## RPA3, Replication protein A3, Bos taurus [Q3SZ11]

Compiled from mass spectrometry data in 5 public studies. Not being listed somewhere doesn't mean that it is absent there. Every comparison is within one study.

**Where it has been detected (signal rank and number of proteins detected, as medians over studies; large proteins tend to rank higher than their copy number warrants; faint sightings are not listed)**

* submandibular gland | rank 790 of 3100 (1 study)
* kidney | rank 2600 of 5200 (1 study)
* testis | rank 2700 of 4400 (1 study)
* granulosa cells | rank 2800 of 4100 (1 study)

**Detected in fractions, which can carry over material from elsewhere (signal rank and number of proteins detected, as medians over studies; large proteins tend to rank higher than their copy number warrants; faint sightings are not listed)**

* endometrium, decellularized extracellular matrix | rank 190 of 1900 (1 study)
* oviduct, decellularized extracellular matrix | rank 230 of 2500 (1 study)
* ovarian cortex, decellularized extracellular matrix | rank 240 of 1900 (1 study)
* ovarian medulla, decellularized extracellular matrix | rank 330 of 2200 (1 study)